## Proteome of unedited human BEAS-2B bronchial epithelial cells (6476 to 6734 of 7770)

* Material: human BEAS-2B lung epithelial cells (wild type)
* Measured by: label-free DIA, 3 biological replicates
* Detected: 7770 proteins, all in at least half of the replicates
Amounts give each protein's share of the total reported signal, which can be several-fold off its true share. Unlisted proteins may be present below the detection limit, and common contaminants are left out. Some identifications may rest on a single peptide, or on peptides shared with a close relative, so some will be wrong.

Gene name	Name	Amount (ppm)	Seen in
PKN3	Serine/threonine-protein kinase N3	5.9	3/3
TSPAN10	Tetraspanin-10	5.9	3/3
LRRC45	Leucine-rich repeat-containing protein 45	5.9	3/3
FRS2	Fibroblast growth factor receptor substrate 2	5.9	3/3
SLC66A3	Solute carrier family 66 member 3	5.9	3/3
FILIP1	Filamin-A-interacting protein 1	5.9	2/3
BACH1	Transcription regulator protein BACH1	5.9	3/3
ZNF652	Zinc finger protein 652	5.9	3/3
TDRP	Testis development-related protein	5.9	3/3
FCF1	rRNA-processing protein FCF1 homolog	5.9	3/3
ZBTB7A	Zinc finger and BTB domain-containing protein 7A	5.9	3/3
CNTLN	Centlein	5.9	3/3
PLXND1	Plexin-D1	5.9	3/3
LRIG1	Leucine-rich repeats and immunoglobulin-like domains protein 1	5.9	3/3
EEF1A2	Elongation factor 1-alpha 2	5.9	3/3
WDSUB1	WD repeat, SAM and U-box domain-containing protein 1	5.9	3/3
POU2F2/POU2F1/POU2F3	POU domain, class 2, transcription factor 2	5.9	3/3
DOCK11	Dedicator of cytokinesis protein 11	5.9	3/3
COQ5	2-methoxy-6-polyprenyl-1,4-benzoquinol methylase, mitochondrial	5.9	3/3
MEIS1	Homeobox protein Meis1	5.8	3/3
DEPDC1	DEP domain-containing protein 1A	5.8	3/3
FBXO42	F-box only protein 42	5.8	3/3
DNAJC21	DnaJ homolog subfamily C member 21	5.8	3/3
CCDC91	Coiled-coil domain-containing protein 91	5.8	3/3
B3GLCT	Beta-1,3-glucosyltransferase	5.8	3/3
THBS2	Thrombospondin-2	5.8	3/3
PEAR1	Platelet endothelial aggregation receptor 1	5.8	3/3
ZNF462	Zinc finger protein 462	5.8	3/3
COMMD4	COMM domain-containing protein 4	5.8	3/3
PIP5K1C	Phosphatidylinositol 4-phosphate 5-kinase type-1 gamma	5.8	3/3
USP3	Ubiquitin carboxyl-terminal hydrolase 3	5.8	3/3
GALNT10	Polypeptide N-acetylgalactosaminyltransferase 10	5.8	3/3
E2F1	Transcription factor E2F1	5.8	3/3
MPPE1	Metallophosphoesterase 1	5.8	3/3
FBXO17	F-box only protein 17	5.8	3/3
PIGQ	Phosphatidylinositol N-acetylglucosaminyltransferase subunit Q	5.8	3/3
AGAP1	Arf-GAP with GTPase, ANK repeat and PH domain-containing protein 1	5.8	3/3
B4GALT4	Beta-1,4-galactosyltransferase 4	5.8	3/3
HEXD	Hexosaminidase D	5.8	3/3
IFT52	Intraflagellar transport protein 52 homolog	5.7	3/3
ABRAXAS1	BRCA1-A complex subunit Abraxas 1	5.7	3/3
LSM7	U6 snRNA-associated Sm-like protein LSm7	5.7	3/3
TRPC4AP	Short transient receptor potential channel 4-associated protein	5.7	3/3
TTC38	Tetratricopeptide repeat protein 38	5.7	3/3
UQCC4	Ubiquinol-cytochrome c reductase complex assembly factor 4	5.7	3/3
MUL1	Mitochondrial ubiquitin ligase activator of NFKB 1	5.7	3/3
BRF1	Transcription factor IIIB 90 kDa subunit	5.7	3/3
RBKS	Ribokinase	5.7	3/3
TBC1D31	TBC1 domain family member 31	5.7	3/3
TEC	Tyrosine-protein kinase Tec	5.7	3/3
RNF10	E3 ubiquitin-protein ligase RNF10	5.7	3/3
SEC61A2	Protein transport protein Sec61 subunit alpha isoform 2	5.7	3/3
C1orf159	Uncharacterized protein C1orf159	5.7	3/3
FHIP1B	FHF complex subunit HOOK-interacting protein 1B	5.7	3/3
PNO1	RNA-binding protein PNO1	5.7	3/3
ZNHIT3	Zinc finger HIT domain-containing protein 3	5.7	3/3
THAP12	52 kDa repressor of the inhibitor of the protein kinase	5.7	3/3
LY6K	Lymphocyte antigen 6K	5.7	3/3
TIAM1	Rho guanine nucleotide exchange factor TIAM1	5.7	3/3
TAF2	Transcription initiation factor TFIID subunit 2	5.7	3/3
RPS29	Small ribosomal subunit protein uS14	5.7	3/3
GAMT	Guanidinoacetate N-methyltransferase	5.7	3/3
GFRA1	GDNF family receptor alpha-1	5.7	3/3
KIFC3	Kinesin-like protein KIFC3	5.7	3/3
KDM8	Bifunctional peptidase and arginyl-hydroxylase JMJD5	5.7	3/3
ARVCF	Splicing regulator ARVCF	5.7	3/3
INTS2	Integrator complex subunit 2	5.7	3/3
ELL2	RNA polymerase II elongation factor ELL2	5.6	3/3
LPIN2	Phosphatidate phosphatase LPIN2	5.6	3/3
SDK1	Protein sidekick-1	5.6	3/3
KCTD18	BTB/POZ domain-containing protein KCTD18	5.6	3/3
ELF2	ETS-related transcription factor Elf-2	5.6	3/3
THUMPD2	U6 snRNA (guanine-N(2))-methyltransferase THUMPD2	5.6	3/3
ZFHX4	Zinc finger homeobox protein 4	5.6	3/3
GNG10	Guanine nucleotide-binding protein G(I)/G(S)/G(O) subunit gamma-10	5.6	3/3
AP5B1	AP-5 complex subunit beta-1	5.6	3/3
KDM5B	Lysine-specific demethylase 5B	5.6	3/3
RNF220	E3 ubiquitin-protein ligase RNF220	5.6	3/3
FAAP24	Fanconi anemia core complex-associated protein 24	5.6	3/3
GDPGP1	GDP-D-glucose phosphorylase 1	5.6	3/3
CCNL1	Cyclin-L1	5.6	3/3
VPS37C	Vacuolar protein sorting-associated protein 37C	5.6	3/3
RNPC3	RNA-binding region-containing protein 3	5.6	3/3
CDKN2AIPNL	CDKN2AIP N-terminal-like protein	5.6	3/3
KDM6A	Lysine-specific demethylase 6A	5.6	3/3
TTC39B	Tetratricopeptide repeat protein 39B	5.6	3/3
RNFT1	E3 ubiquitin-protein ligase RNFT1	5.6	3/3
ARL13B	ADP-ribosylation factor-like protein 13B	5.6	3/3
YAE1	Protein YAE1 homolog	5.6	3/3
VPS13D	Intermembrane lipid transfer protein VPS13D	5.6	3/3
CEP170B	Centrosomal protein of 170 kDa protein B	5.6	3/3
TAX1BP1	Tax1-binding protein 1	5.6	3/3
S100A6	Protein S100-A6	5.6	3/3
SNAPC1	snRNA-activating protein complex subunit 1	5.6	3/3
GPRC5B	G-protein coupled receptor family C group 5 member B	5.6	3/3
PIMREG	Protein PIMREG	5.6	3/3
HPS5	BLOC-2 complex member HPS5	5.6	3/3
ATXN7	Ataxin-7	5.6	3/3
CEP290	Centrosomal protein of 290 kDa	5.6	3/3
PARD3B	Partitioning defective 3 homolog B	5.6	3/3
BTN3A1	Butyrophilin subfamily 3 member A1	5.6	3/3
ADCY3	Adenylate cyclase type 3	5.6	3/3
PLPP1	Phospholipid phosphatase 1	5.6	3/3
PCDHGA11	Protocadherin gamma-A11	5.6	3/3
ZBTB1	Zinc finger and BTB domain-containing protein 1	5.6	3/3
DMAC1	Distal membrane-arm assembly complex protein 1	5.5	3/3
PCBP4	Poly(rC)-binding protein 4	5.5	3/3
COA4	Cytochrome c oxidase assembly factor 4 homolog, mitochondrial	5.5	3/3
DNAJC6	Auxilin	5.5	3/3
DNAJC16	DnaJ homolog subfamily C member 16	5.5	3/3
FSHR	Follicle-stimulating hormone receptor	5.5	3/3
SECISBP2	Selenocysteine insertion sequence-binding protein 2	5.5	3/3
DHRS4L1/DHRS4	Putative dehydrogenase/reductase SDR family member 4-like 1	5.5	3/3
SVIL	Supervillin	5.5	3/3
RALGAPA1	Ral GTPase-activating protein subunit alpha-1	5.5	3/3
TGFBR2	TGF-beta receptor type-2	5.5	3/3
IFT57	Intraflagellar transport protein 57 homolog	5.5	3/3
UBE2J2	Ubiquitin-conjugating enzyme E2 J2	5.5	3/3
VANGL1	Vang-like protein 1	5.5	3/3
PRKAA2	5'-AMP-activated protein kinase catalytic subunit alpha-2	5.5	3/3
UBN1	Ubinuclein-1	5.5	3/3
SLC12A6	Solute carrier family 12 member 6	5.5	3/3
ARNT	Aryl hydrocarbon receptor nuclear translocator	5.5	3/3
ULK1	Serine/threonine-protein kinase ULK1	5.5	3/3
GAS2L3	GAS2-like protein 3	5.5	3/3
SINHCAF	SIN3-HDAC complex-associated factor	5.5	3/3
MYL4	Myosin light chain 4	5.4	2/3
TRMT61B	tRNA (adenine(58)-N(1))-methyltransferase, mitochondrial	5.4	3/3
FANCL	E3 ubiquitin-protein ligase FANCL	5.4	3/3
CEP89	Centrosomal protein of 89 kDa	5.4	3/3
AGGF1	Angiogenic factor with G patch and FHA domains 1	5.4	3/3
ZNF281	Zinc finger protein 281	5.4	3/3
CEP192	Centrosomal protein of 192 kDa	5.4	3/3
LCA5	Lebercilin	5.4	3/3
FGD1	FYVE, RhoGEF and PH domain-containing protein 1	5.4	3/3
NR2C1	Nuclear receptor subfamily 2 group C member 1	5.4	3/3
HMGXB4	HMG domain-containing protein 4	5.4	3/3
KBTBD6	Kelch repeat and BTB domain-containing protein 6	5.4	3/3
OASL	2'-5'-oligoadenylate synthase-like protein	5.4	3/3
C19orf25	UPF0449 protein C19orf25	5.4	3/3
SLC9A7	Sodium/hydrogen exchanger 7	5.4	3/3
THEMIS2	Protein THEMIS2	5.4	2/3
TMEM205	Transmembrane protein 205	5.4	3/3
PCSK9	Proprotein convertase subtilisin/kexin type 9	5.4	3/3
TXNRD3	Thioredoxin reductase 3	5.4	3/3
Mgu	Uroporphyrinogen-III synthase	5.4	3/3
EEF1AKMT4-ECE2	EEF1AKMT4-ECE2 readthrough transcript protein	5.4	3/3
L3MBTL2	Lethal(3)malignant brain tumor-like protein 2	5.4	3/3
PDCD1LG2	Programmed cell death 1 ligand 2	5.4	3/3
GPBP1L1	Vasculin-like protein 1	5.4	3/3
TMEM41A	Transmembrane protein 41A	5.4	3/3
DPH7	Diphthine methyltransferase	5.4	3/3
MFSD14B	Hippocampus abundant transcript-like protein 1	5.3	3/3
PHLPP1	PH domain leucine-rich repeat-containing protein phosphatase 1	5.3	3/3
PLXNA3	Plexin-A3	5.3	3/3
TADA2B	Transcriptional adapter 2-beta	5.3	3/3
FIS1	Mitochondrial fission 1 protein	5.3	3/3
RAI1	Retinoic acid-induced protein 1	5.3	3/3
NPHP3	Nephrocystin-3	5.3	3/3
ANKS1A	Ankyrin repeat and SAM domain-containing protein 1A	5.3	3/3
FGFR1	Fibroblast growth factor receptor 1	5.3	3/3
AGTPBP1	Cytosolic carboxypeptidase 1	5.3	3/3
PEX3	Peroxisomal biogenesis factor 3	5.3	3/3
MIA2	Melanoma inhibitory activity protein 2	5.3	3/3
ADAT3	Probable inactive tRNA-specific adenosine deaminase-like protein 3	5.3	3/3
MAN2C1	Alpha-mannosidase 2C1	5.3	3/3
TRIM62	E3 ubiquitin-protein ligase TRIM62	5.3	3/3
TRAPPC2/TRAPPC2B	Trafficking protein particle complex subunit 2	5.3	3/3
WIPI1	WD repeat domain phosphoinositide-interacting protein 1	5.3	3/3
OPHN1	Oligophrenin-1	5.3	3/3
TRIT1	tRNA dimethylallyltransferase	5.3	3/3
ZHX3	Zinc fingers and homeoboxes protein 3	5.3	3/3
RASA2	Ras GTPase-activating protein 2	5.3	3/3
MBD4	Methyl-CpG-binding domain protein 4	5.3	3/3
ACSF3	Malonate--CoA ligase ACSF3, mitochondrial	5.3	3/3
TMEM177	Transmembrane protein 177	5.3	3/3
TAF13	Transcription initiation factor TFIID subunit 13	5.2	3/3
TMEM120B	Transmembrane protein 120B	5.2	3/3
TYW1	S-adenosyl-L-methionine-dependent tRNA 4-demethylwyosine synthase TYW1	5.2	3/3
JPT2	Jupiter microtubule associated homolog 2	5.2	3/3
LRRK1	Leucine-rich repeat serine/threonine-protein kinase 1	5.2	2/3
GLI2	Zinc finger protein GLI2	5.2	3/3
CBR4	3-oxoacyl-[acyl-carrier-protein] reductase	5.2	3/3
WHAMMP3/WHAMM	Putative WASP homolog-associated protein with actin, membranes and microtubules-like protein 1	5.2	3/3
SGSM3	Small G protein signaling modulator 3	5.2	3/3
PCDHGC3	Protocadherin gamma-C3	5.2	3/3
ABLIM3	Actin-binding LIM protein 3	5.2	3/3
MCTS2	Malignant T-cell-amplified sequence 2	5.2	3/3
ITGB3BP	Centromere protein R	5.2	3/3
TEP1	Telomerase protein component 1	5.2	3/3
PDSS1	All trans-polyprenyl-diphosphate synthase PDSS1	5.2	3/3
DIPK2A	Divergent protein kinase domain 2A	5.2	3/3
CDR2	Cerebellar degeneration-related protein 2	5.2	3/3
CLUAP1	Clusterin-associated protein 1	5.2	3/3
BOK	Bcl-2-related ovarian killer protein	5.2	3/3
RBM45	RNA-binding protein 45	5.2	3/3
SCLT1	Sodium channel and clathrin linker 1	5.2	3/3
ZNF703	Zinc finger protein 703	5.2	3/3
TECPR2	Tectonin beta-propeller repeat-containing protein 2	5.2	3/3
RASSF8	Ras association domain-containing protein 8	5.2	3/3
METTL18	Histidine protein methyltransferase 1 homolog	5.2	3/3
CTBS	Di-N-acetylchitobiase	5.2	3/3
C6orf132	Uncharacterized protein C6orf132	5.1	3/3
BLZF1	Golgin-45	5.1	3/3
MTMR4	Phosphatidylinositol-3,5-bisphosphate 3-phosphatase MTMR4	5.1	3/3
MMP12	Macrophage metalloelastase	5.1	2/3
SNF8	Vacuolar-sorting protein SNF8	5.1	3/3
PRKAR2B	cAMP-dependent protein kinase type II-beta regulatory subunit	5.1	3/3
FAM167A	Protein FAM167A	5.1	2/3
ZFYVE9	Zinc finger FYVE domain-containing protein 9	5.1	3/3
SCOC	Short coiled-coil protein	5.1	3/3
NOTCH1	Neurogenic locus notch homolog protein 1	5.1	3/3
CCDC14	Coiled-coil domain-containing protein 14	5.1	3/3
SUV39H1	Histone-lysine N-methyltransferase SUV39H1	5.1	3/3
GMIP	GEM-interacting protein	5.1	3/3
AATF	Protein AATF	5.1	3/3
NOVA1	RNA-binding protein Nova-1	5.1	3/3
ZNF516	Zinc finger protein 516	5.1	3/3
KANSL2	KAT8 regulatory NSL complex subunit 2	5.1	3/3
FLI1	Friend leukemia integration 1 transcription factor	5.1	3/3
GGNBP2	Gametogenetin-binding protein 2	5.1	3/3
SAMD9L	Sterile alpha motif domain-containing protein 9-like	5.1	3/3
CYFIP2	Cytoplasmic FMR1-interacting protein 2	5.1	3/3
NIPAL3	NIPA-like protein 3	5.1	3/3
ZBTB33	Transcriptional regulator Kaiso	5.1	3/3
PRMT9	Protein arginine N-methyltransferase 9	5	3/3
CASP9	Caspase-9	5	3/3
TMEM132A	Transmembrane protein 132A	5	3/3
DOK1	Docking protein 1	5	3/3
POLI	DNA polymerase iota	5	3/3
NEIL3	Endonuclease 8-like 3	5	3/3
RAB3IL1	Guanine nucleotide exchange factor for Rab-3A	5	3/3
RAD54L2	Helicase ARIP4	5	3/3
NFX1	Transcriptional repressor NF-X1	5	3/3
METTL25	Probable methyltransferase-like protein 25	5	3/3
GNG2	Guanine nucleotide-binding protein G(I)/G(S)/G(O) subunit gamma-2	5	3/3
BAIAP2L1	BAR/IMD domain-containing adapter protein 2-like 1	5	3/3
AZI2	5-azacytidine-induced protein 2	5	3/3
ARID5B	AT-rich interactive domain-containing protein 5B	5	3/3
TEFM	Transcription elongation factor, mitochondrial	5	3/3
CERS5	Ceramide synthase 5	5	3/3
METTL17	Ribosome assembly protein METTL17, mitochondrial	5	3/3
CBX1	Chromobox protein homolog 1	5	3/3
ADAT1	tRNA-specific adenosine deaminase 1	5	3/3
NUBPL	Iron-sulfur cluster transfer protein NUBPL	5	3/3
MTHFS	5-formyltetrahydrofolate cyclo-ligase	5	3/3
SPICE1	Spindle and centriole-associated protein 1	5	3/3
ARRDC1	Arrestin domain-containing protein 1	5	3/3
C2CD6	Cation channel sperm-associated targeting subunit tau	4.9	3/3
FCHSD1	F-BAR and double SH3 domains protein 1	4.9	3/3
RLF	Zinc finger protein Rlf	4.9	3/3
ANKRD27	Ankyrin repeat domain-containing protein 27	4.9	3/3
ICE2	Little elongation complex subunit 2	4.9	3/3
PGS1	CDP-diacylglycerol--glycerol-3-phosphate 3-phosphatidyltransferase, mitochondrial	4.9	3/3
TRIM59	Tripartite motif-containing protein 59	4.9	3/3
JADE2	E3 ubiquitin-protein ligase Jade-2	4.9	3/3
EXTL3	Exostosin-like 3	4.9	3/3
AMD1	S-adenosylmethionine decarboxylase proenzyme	4.9	3/3
ZMIZ1	Zinc finger MIZ domain-containing protein 1	4.9	3/3